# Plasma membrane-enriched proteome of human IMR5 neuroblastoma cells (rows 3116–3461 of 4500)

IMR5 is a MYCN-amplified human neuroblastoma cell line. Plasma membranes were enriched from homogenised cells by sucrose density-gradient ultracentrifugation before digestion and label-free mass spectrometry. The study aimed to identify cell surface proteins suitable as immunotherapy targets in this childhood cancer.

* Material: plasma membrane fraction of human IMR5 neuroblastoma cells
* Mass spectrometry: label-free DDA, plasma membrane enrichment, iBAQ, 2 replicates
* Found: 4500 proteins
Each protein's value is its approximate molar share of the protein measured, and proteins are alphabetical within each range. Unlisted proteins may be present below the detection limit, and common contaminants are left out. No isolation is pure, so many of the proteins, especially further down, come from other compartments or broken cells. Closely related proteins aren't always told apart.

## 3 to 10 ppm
* AASDHPPT
* ACADVL
* ACIN1
* ACOX3
* ACVR1
* ADGRA2
* ADIPOR1
* ADPRS
* AGO2
* AK4
* ALG14
* ANAPC7
* ANKFY1
* ANKMY2
* ANKRD28
* AP1S2
* AP3B1
* APOE
* ARFGEF2
* ARHGAP17
* ARHGAP29
* ARHGEF25
* ARL5B
* ARMH3
* ARPP19
* ATG4B
* ATP9A
* ATRN
* ATXN2L
* B4GALT5
* BABAM1
* BNIP3L
* C2CD2
* C2CD2L
* C3orf80
* C6orf47
* CACHD1
* CAPN2
* CASD1
* CBLB
* CCAR1
* CCDC22
* CCDC6
* CCDC88A
* CCM2
* CDC23
* CDK16
* CELF1
* CELF3
* CELSR2
* CEMIP2
* CEP131
* CHIC2
* CHPF2
* CHRNA3
* CHSY1
* CIAPIN1
* CIT
* CLN8
* CMAS
* CNOT10
* CNOT2
* COIL
* COL6A1
* COLEC12
* CPSF3
* CPSF4
* CPT1C
* CSNK1A1/CSNK1A1L
* CSNK1D
* CTNNAL1
* CUL1
* CUL4B
* DCUN1D1
* DDX19A
* DDX20
* DDX39A
* DHPS
* DHX30
* DNAJA3
* DNAJB6
* DNAJC1
* DNAJC7
* DNAJC8
* DNASE2
* DNM3
* DNMT1
* DOCK6
* DPP6
* DPYSL4
* DST
* EBF3
* EDC3
* EFCAB14
* EFNB2
* EFR3A
* EFR3B
* ENDOD1
* EPN2
* ETNK1
* EXOC2
* EXOG
* EXOSC2
* EYA3
* FADS3
* FAF1
* FAM114A2
* FAM210B
* FAM234B
* FBXO45
* FHOD1
* FLNC
* FLRT3
* FOXK1
* FUT11
* FYTTD1
* FZD1
* FZD3
* GATAD2B
* GDE1
* GEMIN4
* GEMIN8
* GHDC
* GIT2
* GLMN
* GMPS
* GORASP1
* GPN3
* GPR180
* GRAMD4
* GRK5
* GRPEL1
* GSK3A
* GSPT2
* GUCY1B1
* HDAC1
* HERPUD1
* HIF1AN
* HNRNPUL1
* HS6ST2
* HSDL2
* ICA1
* IFIT5
* IGSF9
* INF2
* IRGQ
* IVNS1ABP
* KBTBD11
* KCNQ5
* KCNT2
* KPNA1
* L2HGDH
* LIMA1
* LMNA
* LPCAT4
* LPP
* LRRFIP1
* LTA4H
* LYRM7
* LZTS2
* MAGEC2
* MAP1S
* MED4
* METTL13
* METTL9
* MGAT4B
* MIEF1
* MPV17L2
* MRPL19
* MRPL20
* MRPL30
* MRPL51
* MRPS18A
* MRPS22
* MSH6
* MTHFD2
* MTNAP1
* MVB12A
* NANS
* NAT10
* NCAPH
* NDFIP2
* NDRG4
* NECAP1
* NELL2
* NEO1
* NHLRC2
* NIBAN1
* NIP7
* NISCH
* NOB1
* NOP10
* NOP53
* NUDCD1
* NUDT19
* NUFIP2
* NUP42
* OGT
* OTULINL
* OXCT1
* PCDH1
* PCNX3
* PCYT2
* PDCD11
* PDCL
* PDLIM7
* PDRG1
* PELO
* PIH1D1
* PINX1
* PITPNA
* PKD2
* PLD2
* PLS1
* PLXNA3
* PNPLA2
* POLE3
* POLG2
* POLR1D
* POLR2B
* POM121C
* PPA2
* PPIF
* PPP1R16A
* PPP1R2B/PPP1R2
* PPP2R1B
* PPP6R1
* PQBP1
* PREPL
* PSMD10
* PTPMT1
* PWP1
* PWP2
* PXMP2
* RABGAP1
* RANBP3
* RCL1
* RELA
* REPS1
* RFC2
* RFNG
* RGMB
* RILPL1
* RNASEH2A
* RNASET2
* RNF13
* RNF130
* RNF149
* RNMT
* RNPEP
* RPAP3
* RPRD1A
* RPS6KA3
* RRM2
* RRP9
* RSRC2
* RTCA
* RTTN
* RUFY1
* SAAL1
* SAMD8
* SART3
* SBDS
* SCYL2
* SEMA4D
* SEPHS1
* SHMT1
* SKIC2
* SLC23A2
* SLC25A14
* SLC25A33
* SLC27A1
* SLC29A3
* SLC35G2
* SLC41A1
* SLC6A9
* SLC9A8
* SLCO4A1
* SMAD4
* SMAP1
* SMAP2
* SMARCAD1
* SMARCC2
* SMC1A
* SMU1
* SNRPN/SNRPB
* SNX11
* SPC25
* SPG7
* SPPL2B
* SRPK2
* ST8SIA3
* STK16
* STK24
* SUMF1
* SYAP1
* TAF15
* TCOF1
* TEX2
* TGFB1
* THOC2
* THSD7B
* TMEM169
* TMEM179
* TMEM201
* TMEM63C
* TMOD2
* TMPPE
* TOMM40L
* TOP2A
* TOR2A
* TRIR
* TRMT10C
* TRMT1L
* TTC1
* TTI1
* TTI2
* TUBGCP3
* TUT4
* TXNDC9
* UBE2Z
* UBFD1
* UBR4
* UBXN7
* UFD1
* UNC5A
* UPF3B
* USP15
* USP30
* USP7
* UTP15
* UTP18
* VANGL1
* VCL
* VPS11
* VPS13C
* VPS37C
* WASHC4
* WDR20
* WDR82
* XRCC1
* XYLT2
* ZC3H15
* ZNF207
* ZNF622
* ZRANB2